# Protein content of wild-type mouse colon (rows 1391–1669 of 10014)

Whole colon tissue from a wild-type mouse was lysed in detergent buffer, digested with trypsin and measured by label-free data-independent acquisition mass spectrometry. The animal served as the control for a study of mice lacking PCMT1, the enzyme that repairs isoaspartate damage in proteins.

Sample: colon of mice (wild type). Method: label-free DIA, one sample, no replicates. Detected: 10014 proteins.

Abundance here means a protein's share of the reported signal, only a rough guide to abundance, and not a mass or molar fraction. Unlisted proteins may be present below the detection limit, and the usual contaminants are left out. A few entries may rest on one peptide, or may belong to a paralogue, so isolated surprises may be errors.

1391. Naxd ATP-dependent (S)-NAD(P)H-hydrate dehydratase [Q9CZ42] [0.012%]
1392. Ccar2 Cell cycle and apoptosis regulator protein 2 [Q8VDP4] [0.012%]
1393. Naa15 N-alpha-acetyltransferase 15, NatA auxiliary subunit [Q80UM3] [0.012%]
1394. Ap2a1 AP-2 complex subunit alpha-1 [P17426] [0.012%]
1395. Ass1 Argininosuccinate synthase [P16460] [0.012%]
1396. Aimp1 Aminoacyl tRNA synthase complex-interacting multifunctional protein 1 [P31230] [0.012%]
1397. Lad1 Ladinin-1 [P57016] [0.012%]
1398. Crip2 Cysteine-rich protein 2 [Q9DCT8] [0.012%]
1399. Cisd1 CDGSH iron-sulfur domain-containing protein 1 [Q91WS0] [0.012%]
1400. Pcmtd1 Protein-L-isoaspartate O-methyltransferase domain-containing protein 1 [P59913] [0.012%]
1401. Papss2 Bifunctional 3'-phosphoadenosine 5'-phosphosulfate synthase 2 [O88428] [0.012%]
1402. Ppp2r2a Serine/threonine-protein phosphatase 2A 55 kDa regulatory subunit B alpha isoform [Q6P1F6] [0.012%]
1403. Ncstn Nicastrin [P57716] [0.012%]
1404. Fxr2 RNA-binding protein FXR2 [Q9WVR4] [0.012%]
1405. Pdia5 Protein disulfide-isomerase A5 [Q921X9] [0.012%]
1406. Fkbp11 Peptidyl-prolyl cis-trans isomerase FKBP11 [Q9D1M7] [0.012%]
1407. Ripk3 Receptor-interacting serine/threonine-protein kinase 3 [Q9QZL0] [0.012%]
1408. Hsd17b2 Estradiol 17-beta-dehydrogenase 2 [P51658] [0.012%]
1409. Fkbp2 Peptidyl-prolyl cis-trans isomerase FKBP2 [P45878] [0.012%]
1410. Rab13 Ras-related protein Rab-13 [Q9DD03] [0.012%]
1411. Ppm1g Protein phosphatase 1G [Q61074] [0.012%]
1412. Cyrib CYFIP-related Rac1 interactor B [Q921M7] [0.012%]
1413. Irf3 Interferon regulatory factor 3 [P70671] [0.012%]
1414. Atp6v1a V-type proton ATPase catalytic subunit A [P50516] [0.012%]
1415. Snrnp40 U5 small nuclear ribonucleoprotein 40 kDa protein [Q6PE01] [0.012%]
1416. Atp5mg ATP synthase F(0) complex subunit g, mitochondrial [Q9CPQ8] [0.012%]
1417. Prpf31 U4/U6 small nuclear ribonucleoprotein Prp31 [Q8CCF0] [0.012%]
1418. Nln Neurolysin, mitochondrial [Q91YP2] [0.012%]
1419. Pmpca Mitochondrial-processing peptidase subunit alpha [Q9DC61] [0.012%]
1420. Crkl Crk-like protein [P47941] [0.012%]
1421. Cyp1b1 Cytochrome P450 1B1 [Q64429] [0.012%]
1422. Tomm6 Mitochondrial import receptor subunit TOM6 homolog [Q9CQN3] [0.012%]
1423. Gltp Glycolipid transfer protein [Q9JL62] [0.012%]
1424. Pygl Glycogen phosphorylase, liver form [Q9ET01] [0.012%]
1425. C11orf54 Ester hydrolase C11orf54 homolog [Q91V76] [0.012%]
1426. Pla2g4a Cytosolic phospholipase A2 [P47713] [0.012%]
1427. Tmed5 Transmembrane emp24 domain-containing protein 5 [Q9CXE7] [0.012%]
1428. Nras GTPase NRas [P08556] [0.012%]
1429. Nipsnap1 Protein NipSnap homolog 1 [O55125] [0.012%]
1430. Gpx1 Glutathione peroxidase 1 [P11352] [0.012%]
1431. Psmb5 Proteasome subunit beta type-5 [O55234] [0.012%]
1432. Tnfaip8l1 Tumor necrosis factor alpha-induced protein 8-like protein 1 [Q8K288] [0.012%]
1433. Ndufb8 NADH dehydrogenase [ubiquinone] 1 beta subcomplex subunit 8, mitochondrial [Q9D6J5] [0.012%]
1434. Cpt1a Carnitine O-palmitoyltransferase 1, liver isoform [P97742] [0.012%]
1435. Trim25 E3 ubiquitin/ISG15 ligase TRIM25 [Q61510] [0.012%]
1436. Micos13 MICOS complex subunit MIC13 [Q8R404] [0.012%]
1437. Rab21 Ras-related protein Rab-21 [P35282] [0.012%]
1438. Tax1bp3 Tax1-binding protein 3 [Q9DBG9] [0.012%]
1439. Mta3 Metastasis-associated protein MTA3 [Q924K8] [0.012%]
1440. Ppm1a Protein phosphatase 1A [P49443] [0.012%]
1441. Riox1 Ribosomal oxygenase 1 [Q9JJF3] [0.012%]
1442. Clns1a Methylosome subunit pICln [Q61189] [0.012%]
1443. Tomm40 Mitochondrial import receptor subunit TOM40 homolog [Q9QYA2] [0.012%]
1444. FAM120A Constitutive coactivator of PPAR-gamma-like protein 1 [Q6A0A9] [0.012%]
1445. Smarcc1 SWI/SNF complex subunit SMARCC1 [P97496] [0.012%]
1446. Wbp11 WW domain-binding protein 11 [Q923D5] [0.012%]
1447. Sncg Gamma-synuclein [Q9Z0F7] [0.012%]
1448. Nid1 Nidogen-1 [P10493] [0.012%]
1449. Ywhag 14-3-3 protein gamma [P61982] [0.012%]
1450. Vta1 Vacuolar protein sorting-associated protein VTA1 homolog [Q9CR26] [0.012%]
1451. Sf3b4 Splicing factor 3B subunit 4 [Q8QZY9] [0.012%]
1452. Slc1a5 Neutral amino acid transporter B(0) [P51912] [0.011%]
1453. Naa50 N-alpha-acetyltransferase 50 [Q6PGB6] [0.011%]
1454. Sh3bgrl3 SH3 domain-binding glutamic acid-rich-like protein 3 [Q91VW3] [0.011%]
1455. Ankfy1 Rabankyrin-5 [Q810B6] [0.011%]
1456. Sec23ip SEC23-interacting protein [Q6NZC7] [0.011%]
1457. Sord Sorbitol dehydrogenase [Q64442] [0.011%]
1458. Acad9 Complex I assembly factor ACAD9, mitochondrial [Q8JZN5] [0.011%]
1459. Guk1 Guanylate kinase [Q64520] [0.011%]
1460. Gnaq Guanine nucleotide-binding protein G(q) subunit alpha [P21279] [0.011%]
1461. Ndufb2 NADH dehydrogenase [ubiquinone] 1 beta subcomplex subunit 2, mitochondrial [Q9CPU2] [0.011%]
1462. Gpd1l Glycerol-3-phosphate dehydrogenase 1-like protein [Q3ULJ0] [0.011%]
1463. Aldh1a7 Aldehyde dehydrogenase, cytosolic 1 [O35945] [0.011%]
1464. Hcfc1 Host cell factor 1 [Q61191] [0.011%]
1465. Mgst3 Glutathione S-transferase 3, mitochondrial [Q9CPU4] [0.011%]
1466. Mcm4 DNA replication licensing factor MCM4 [P49717] [0.011%]
1467. Abhd6 Monoacylglycerol lipase ABHD6 [Q8R2Y0] [0.011%]
1468. Rab3gap1 Rab3 GTPase-activating protein catalytic subunit [Q80UJ7] [0.011%]
1469. Lrrc40 Leucine-rich repeat-containing protein 40 [Q9CRC8] [0.011%]
1470. Pea15 Astrocytic phosphoprotein PEA-15 [Q62048] [0.011%]
1471. Ppp4c Serine/threonine-protein phosphatase 4 catalytic subunit [P97470] [0.011%]
1472. Acta1 Actin, alpha skeletal muscle [P68134] [0.011%]
1473. Mtap S-methyl-5'-thioadenosine phosphorylase [Q9CQ65] [0.011%]
1474. Puf60 Poly(U)-binding-splicing factor PUF60 [Q3UEB3] [0.011%]
1475. Pdcl3 Phosducin-like protein 3 [Q8BVF2] [0.011%]
1476. Hip1r Huntingtin-interacting protein 1-related protein [Q9JKY5] [0.011%]
1477. Vapa Vesicle-associated membrane protein-associated protein A [Q9WV55] [0.011%]
1478. Ndufv2 NADH dehydrogenase [ubiquinone] flavoprotein 2, mitochondrial [Q9D6J6] [0.011%]
1479. Ube2r2 Ubiquitin-conjugating enzyme E2 R2 [Q6ZWZ2] [0.011%]
1480. Snrpg Small nuclear ribonucleoprotein G [P62309] [0.011%]
1481. Mydgf Myeloid-derived growth factor [Q9CPT4] [0.011%]
1482. Chordc1 Cysteine and histidine-rich domain-containing protein 1 [Q9D1P4] [0.011%]
1483. Rexo2 Oligoribonuclease, mitochondrial [Q9D8S4] [0.011%]
1484. Cd38 ADP-ribosyl cyclase/cyclic ADP-ribose hydrolase 1 [P56528] [0.011%]
1485. Rbm25 RNA-binding protein 25 [B2RY56] [0.011%]
1486. Cd34 Hematopoietic progenitor cell antigen CD34 [Q64314] [0.011%]
1487. Rasa4 Ras GTPase-activating protein 4 [Q6PFQ7] [0.011%]
1488. Aspn Asporin [Q99MQ4] [0.011%]
1489. Fam98b Protein FAM98B [Q80VD1] [0.011%]
1490. Srrm1 Serine/arginine repetitive matrix protein 1 [Q52KI8] [0.011%]
1491. Atp6v0d1 V-type proton ATPase subunit d 1 [P51863] [0.011%]
1492. Dhrs7 Dehydrogenase/reductase SDR family member 7 [Q9CXR1] [0.011%]
1493. Gspt1 Eukaryotic peptide chain release factor GTP-binding subunit ERF3A [Q8R050] [0.011%]
1494. Prpsap1 Phosphoribosyl pyrophosphate synthase-associated protein 1 [Q9D0M1] [0.011%]
1495. Oxsr1 Serine/threonine-protein kinase OSR1 [Q6P9R2] [0.011%]
1496. Trappc3 Trafficking protein particle complex subunit 3 [O55013] [0.011%]
1497. Adss2 Adenylosuccinate synthetase isozyme 2 [P46664] [0.011%]
1498. Asph Aspartyl/asparaginyl beta-hydroxylase [Q8BSY0] [0.011%]
1499. Dazap1 DAZ-associated protein 1 [Q9JII5] [0.011%]
1500. Chdh Choline dehydrogenase, mitochondrial [Q8BJ64] [0.011%]
1501. Dhrs4 Dehydrogenase/reductase SDR family member 4 [Q99LB2] [0.011%]
1502. Hint2 Adenosine 5'-monophosphoramidase HINT2 [Q9D0S9] [0.011%]
1503. Itgav Integrin alpha-V [P43406] [0.011%]
1504. Gbp5 Guanylate-binding protein 5 [Q8CFB4] [0.011%]
1505. Etfdh Electron transfer flavoprotein-ubiquinone oxidoreductase, mitochondrial [Q921G7] [0.011%]
1506. Ddah2 Putative hydrolase DDAH2 [Q99LD8] [0.011%]
1507. Stim1 Stromal interaction molecule 1 [P70302] [0.011%]
1508. Tgm2 Protein-glutamine gamma-glutamyltransferase 2 [P21981] [0.011%]
1509. Dctn1 Dynactin subunit 1 [O08788] [0.011%]
1510. Aldh9a1 4-trimethylaminobutyraldehyde dehydrogenase [Q9JLJ2] [0.011%]
1511. Rer1 Protein RER1 [Q9CQU3] [0.011%]
1512. Rnaset2a/Rnaset2b Ribonuclease T2-A [C0HKG5] [0.011%]
1513. Aldh16a1 Aldehyde dehydrogenase family 16 member A1 [Q571I9] [0.011%]
1514. Myof Myoferlin [Q69ZN7] [0.011%]
1515. Myg1 MYG1 exonuclease [Q9JK81] [0.011%]
1516. Cnn2 Calponin-2 [Q08093] [0.011%]
1517. Btf3 Transcription factor BTF3 [Q64152] [0.011%]
1518. Fis1 Mitochondrial fission 1 protein [Q9CQ92] [0.011%]
1519. Atp6v1b2 V-type proton ATPase subunit B, brain isoform [P62814] [0.011%]
1520. Golph3 Golgi phosphoprotein 3 [Q9CRA5] [0.011%]
1521. Misp Mitotic interactor and substrate of PLK1 [Q9D279] [0.011%]
1522. Pak2 Serine/threonine-protein kinase PAK 2 [Q8CIN4] [0.011%]
1523. Lsm4 U6 snRNA-associated Sm-like protein LSm4 [Q9QXA5] [0.011%]
1524. Tpr Nucleoprotein TPR [F6ZDS4] [0.011%]
1525. Atp6v1e1 V-type proton ATPase subunit E 1 [P50518] [0.011%]
1526. Prmt5 Protein arginine N-methyltransferase 5 [Q8CIG8] [0.011%]
1527. Eif3j2 Eukaryotic translation initiation factor 3 subunit J-B [Q66JS6] [0.011%]
1528. Dip2a Disco-interacting protein 2 homolog A [Q8BWT5] [0.011%]
1529. B3gnt7 UDP-GlcNAc:betaGal beta-1,3-N-acetylglucosaminyltransferase 7 [Q8K0J2] [0.011%]
1530. Pygm Glycogen phosphorylase, muscle form [Q9WUB3] [0.011%]
1531. Mrps34 Small ribosomal subunit protein mS34 [Q9JIK9] [0.011%]
1532. Cbll1 E3 ubiquitin-protein ligase Hakai [Q9JIY2] [0.011%]
1533. Reg3b Regenerating islet-derived protein 3-beta [P35230] [0.011%]
1534. Cygb Cytoglobin [Q9CX80] [0.011%]
1535. Stat3 Signal transducer and activator of transcription 3 [P42227] [0.011%]
1536. Igkc Immunoglobulin kappa constant [P01837] [0.011%]
1537. Kpna6 Importin subunit alpha-7 [O35345] [0.011%]
1538. Rab5if GEL complex subunit OPTI [Q9CQT9] [0.011%]
1539. Samd8 Sphingomyelin synthase-related protein 1 [Q9DA37] [0.011%]
1540. Synpo2 Synaptopodin-2 [Q91YE8] [0.011%]
1541. Tmt1b Thiol S-methyltransferase TMT1B [Q9DD20] [0.011%]
1542. Naxe NAD(P)H-hydrate epimerase [Q8K4Z3] [0.011%]
1543. Gorasp2 Golgi reassembly-stacking protein 2 [Q99JX3] [0.011%]
1544. Srpra Signal recognition particle receptor subunit alpha [Q9DBG7] [0.011%]
1545. Ap2a2 AP-2 complex subunit alpha-2 [P17427] [0.011%]
1546. B3galt5 Beta-1,3-galactosyltransferase 5 [Q9JI67] [0.011%]
1547. Slfn9 Schlafen family member 9 [B1ARD6] [0.011%]
1548. Rab8a Ras-related protein Rab-8A [P55258] [0.011%]
1549. Zbtb20 Zinc finger and BTB domain-containing protein 20 [Q8K0L9] [0.011%]
1550. Dnajb1 DnaJ homolog subfamily B member 1 [Q9QYJ3] [0.011%]
1551. Sacm1l Phosphatidylinositol-3-phosphatase SAC1 [Q9EP69] [0.011%]
1552. Isyna1 Inositol-3-phosphate synthase 1 [Q9JHU9] [0.011%]
1553. Nop56 Nucleolar protein 56 [Q9D6Z1] [0.011%]
1554. Tyw1 S-adenosyl-L-methionine-dependent tRNA 4-demethylwyosine synthase TYW1 [Q8BJM7] [0.011%]
1555. Cast Calpastatin [P51125] [0.011%]
1556. Macroh2a2 Core histone macro-H2A.2 [Q8CCK0] [0.011%]
1557. Srrt Serrate RNA effector molecule homolog [Q99MR6] [0.011%]
1558. Nfu1 NFU1 iron-sulfur cluster scaffold homolog, mitochondrial [Q9QZ23] [0.011%]
1559. Tsn Translin [Q62348] [0.011%]
1560. Fuca1 Tissue alpha-L-fucosidase [Q99LJ1] [0.011%]
1561. Ier3ip1 Immediate early response 3-interacting protein 1 [Q9CR20] [0.011%]
1562. Nup93 Nuclear pore complex protein Nup93 [Q8BJ71] [0.011%]
1563. Slc25a20 Mitochondrial carnitine/acylcarnitine carrier protein [Q9Z2Z6] [0.011%]
1564. Irf2bpl Probable E3 ubiquitin-protein ligase IRF2BPL [Q8K3X4] [0.011%]
1565. Ccz1 Vacuolar fusion protein CCZ1 homolog [Q8C1Y8] [0.011%]
1566. Creld2 Protein disulfide isomerase Creld2 [Q9CYA0] [0.011%]
1567. Itga5 Integrin alpha-5 [P11688] [0.011%]
1568. Mpi Mannose-6-phosphate isomerase [Q924M7] [0.011%]
1569. Vps25 Vacuolar protein-sorting-associated protein 25 [Q9CQ80] [0.011%]
1570. Ppp6r3 Serine/threonine-protein phosphatase 6 regulatory subunit 3 [Q922D4] [0.011%]
1571. Eif2s3x Eukaryotic translation initiation factor 2 subunit 3, X-linked [Q9Z0N1] [0.011%]
1572. Stard10 START domain-containing protein 10 [Q9JMD3] [0.011%]
1573. Pfdn1 Prefoldin subunit 1 [Q9CWM4] [0.011%]
1574. Selenbp1 Methanethiol oxidase [P17563] [0.011%]
1575. Gsdmd Gasdermin-D [Q9D8T2] [0.011%]
1576. C1galt1c1 C1GALT1-specific chaperone 1 [Q9JMG2] [0.01%]
1577. Tgoln1 Trans-Golgi network integral membrane protein 1 [Q62313] [0.01%]
1578. Naga Alpha-N-acetylgalactosaminidase [Q9QWR8] [0.01%]
1579. Gucy1b1 Guanylate cyclase soluble subunit beta-1 [O54865] [0.01%]
1580. Ubqln2 Ubiquilin-2 [Q9QZM0] [0.01%]
1581. Gmfb Glia maturation factor beta [Q9CQI3] [0.01%]
1582. Skic8 Superkiller complex protein 8 [Q9ERF3] [0.01%]
1583. Rbm47 RNA-binding protein 47 [Q91WT8] [0.01%]
1584. Xpo5 Exportin-5 [Q924C1] [0.01%]
1585. Clpx ATP-dependent clpX-like chaperone, mitochondrial [Q9JHS4] [0.01%]
1586. Ndufa8 NADH dehydrogenase [ubiquinone] 1 alpha subcomplex subunit 8 [Q9DCJ5] [0.01%]
1587. Ap3m1 AP-3 complex subunit mu-1 [Q9JKC8] [0.01%]
1588. Grb2 Growth factor receptor-bound protein 2 [Q60631] [0.01%]
1589. Gtf2f2 General transcription factor IIF subunit 2 [Q8R0A0] [0.01%]
1590. Nomo1 BOS complex subunit NOMO1 [Q6GQT9] [0.01%]
1591. Dnaja3 DnaJ homolog subfamily A member 3, mitochondrial [Q99M87] [0.01%]
1592. Macroh2a1 Core histone macro-H2A.1 [Q9QZQ8] [0.01%]
1593. Pin1 Peptidyl-prolyl cis-trans isomerase NIMA-interacting 1 [Q9QUR7] [0.01%]
1594. Cyp51a1 Lanosterol 14-alpha demethylase [Q8K0C4] [0.01%]
1595. Gtf2a1 Transcription initiation factor IIA subunit 1 [Q99PM3] [0.01%]
1596. Fam107b Protein FAM107B [Q3TGF2] [0.01%]
1597. Lyz2 Lysozyme C-2 [P08905] [0.01%]
1598. Arfip1 Arfaptin-1 [G5E8V9] [0.01%]
1599. Thrap3 Thyroid hormone receptor-associated protein 3 [Q569Z6] [0.01%]
1600. Sult1b1 Sulfotransferase 1B1 [Q9QWG7] [0.01%]
1601. Sephs1 Selenide, water dikinase 1 [Q8BH69] [0.01%]
1602. Ddx42 ATP-dependent RNA helicase DDX42 [Q810A7] [0.01%]
1603. Slc35a3 UDP-N-acetylglucosamine transporter [Q8R1T4] [0.01%]
1604. Ptp4a2 Protein tyrosine phosphatase type IVA 2 [O70274] [0.01%]
1605. Srsf10 Serine/arginine-rich splicing factor 10 [Q9R0U0] [0.01%]
1606. Far1 Fatty acyl-CoA reductase 1 [Q922J9] [0.01%]
1607. Pzp Pregnancy zone protein [Q61838] [0.01%]
1608. Pfas Phosphoribosylformylglycinamidine synthase [Q5SUR0] [0.01%]
1609. Ndufb9 NADH dehydrogenase [ubiquinone] 1 beta subcomplex subunit 9 [Q9CQJ8] [0.01%]
1610. Pcnp PEST proteolytic signal-containing nuclear protein [Q6P8I4] [0.01%]
1611. Paip1 Polyadenylate-binding protein-interacting protein 1 [Q8VE62] [0.01%]
1612. Syap1 Synapse-associated protein 1 [Q9D5V6] [0.01%]
1613. Ppp1cc Serine/threonine-protein phosphatase PP1-gamma catalytic subunit [P63087] [0.01%]
1614. Mapk13 Mitogen-activated protein kinase 13 [Q9Z1B7] [0.01%]
1615. Csnk1a1 Casein kinase I isoform alpha [Q8BK63] [0.01%]
1616. Bud31 Protein BUD31 homolog [Q6PGH1] [0.01%]
1617. Rcc2 Protein RCC2 [Q8BK67] [0.01%]
1618. Acss2 Acetyl-coenzyme A synthetase, cytoplasmic [Q9QXG4] [0.01%]
1619. Aox3 Aldehyde oxidase 3 [G3X982] [0.01%]
1620. Osbp Oxysterol-binding protein 1 [Q3B7Z2] [0.01%]
1621. Niban1 Protein Niban 1 [Q3UW53] [0.01%]
1622. Myo1d Unconventional myosin-Id [Q5SYD0] [0.01%]
1623. Gnas Guanine nucleotide-binding protein G(s) subunit alpha isoforms XLas [Q6R0H7] [0.01%]
1624. mt-Nd3 NADH-ubiquinone oxidoreductase chain 3 [P03899] [0.01%]
1625. Ttc38 Tetratricopeptide repeat protein 38 [A3KMP2] [0.01%]
1626. Mtnd5 NADH-ubiquinone oxidoreductase chain 5 [P03921] [0.01%]
1627. Smarca5 SWI/SNF-related matrix-associated actin-dependent regulator of chromatin subfamily A member 5 [Q91ZW3] [0.01%]
1628. Prkar2a cAMP-dependent protein kinase type II-alpha regulatory subunit [P12367] [0.01%]
1629. Tnks1bp1 182 kDa tankyrase-1-binding protein [P58871] [0.01%]
1630. Apoo MICOS complex subunit Mic26 [Q9DCZ4] [0.01%]
1631. Cops7a COP9 signalosome complex subunit 7a [Q9CZ04] [0.0099%]
1632. Dnajc7 DnaJ homolog subfamily C member 7 [Q9QYI3] [0.0099%]
1633. Aimp2 Aminoacyl tRNA synthase complex-interacting multifunctional protein 2 [Q8R010] [0.0099%]
1634. Ufc1 Ubiquitin-fold modifier-conjugating enzyme 1 [Q9CR09] [0.0099%]
1635. Ap3d1 AP-3 complex subunit delta-1 [O54774] [0.0099%]
1636. Ecpas Proteasome adapter and scaffold protein ECM29 [Q6PDI5] [0.0099%]
1637. Abhd11 sn-1-specific diacylglycerol lipase ABHD11 [Q8K4F5] [0.0099%]
1638. Snrpf Small nuclear ribonucleoprotein F [P62307] [0.0099%]
1639. L1cam Neural cell adhesion molecule L1 [P11627] [0.0099%]
1640. Sh3glb1 Endophilin-B1 [Q9JK48] [0.0099%]
1641. Ndrg2 Protein NDRG2 [Q9QYG0] [0.0099%]
1642. Pgm3 Phosphoacetylglucosamine mutase [Q9CYR6] [0.0098%]
1643. Macf1 Microtubule-actin cross-linking factor 1, isoforms 1/2/3/4 [Q9QXZ0] [0.0098%]
1644. Ptgr1 Prostaglandin reductase 1 [Q91YR9] [0.0098%]
1645. Rab25 Ras-related protein Rab-25 [Q9WTL2] [0.0098%]
1646. Trp53i11 Tumor protein p53-inducible protein 11 [Q4QQM4] [0.0098%]
1647. Hmgcl Hydroxymethylglutaryl-CoA lyase, mitochondrial [P38060] [0.0098%]
1648. Dmbt1 Scavenger receptor cysteine-rich domain-containing protein DMBT1 [Q60997] [0.0098%]
1649. Hdhd2 Haloacid dehalogenase-like hydrolase domain-containing protein 2 [Q3UGR5] [0.0098%]
1650. Akr1b7 Aldo-keto reductase family 1 member B7 [P21300] [0.0098%]
1651. Lxn Latexin [P70202] [0.0098%]
1652. Shc2 SHC-transforming protein 2 [Q8BMC3] [0.0098%]
1653. Selenom Selenoprotein M [Q8VHC3] [0.0098%]
1654. Sec13 Protein SEC13 homolog [Q9D1M0] [0.0098%]
1655. Rprd1b Regulation of nuclear pre-mRNA domain-containing protein 1B [Q9CSU0] [0.0097%]
1656. Cavin2 Caveolae-associated protein 2 [Q63918] [0.0097%]
1657. Dnajc3 DnaJ homolog subfamily C member 3 [Q91YW3] [0.0097%]
1658. H3c2 Histone H3.2 [P84228] [0.0097%]
1659. Samm50 Sorting and assembly machinery component 50 homolog [Q8BGH2] [0.0097%]
1660. Gpx4 Phospholipid hydroperoxide glutathione peroxidase GPX4 [O70325] [0.0097%]
1661. Cdc42bpb Serine/threonine-protein kinase MRCK beta [Q7TT50] [0.0097%]
1662. Nup155 Nuclear pore complex protein Nup155 [Q99P88] [0.0097%]
1663. Lamc1 Laminin subunit gamma-1 [P02468] [0.0097%]
1664. Rfk Riboflavin kinase [Q8CFV9] [0.0097%]
1665. Mcm7 DNA replication licensing factor MCM7 [Q61881] [0.0097%]
1666. Gstt1 Glutathione S-transferase theta-1 [Q64471] [0.0097%]
1667. Flot2 Flotillin-2 [Q60634] [0.0096%]
1668. Slc25a1 Tricarboxylate transport protein, mitochondrial [Q8JZU2] [0.0096%]
1669. Chst3 Carbohydrate sulfotransferase 3 [O88199] [0.0096%]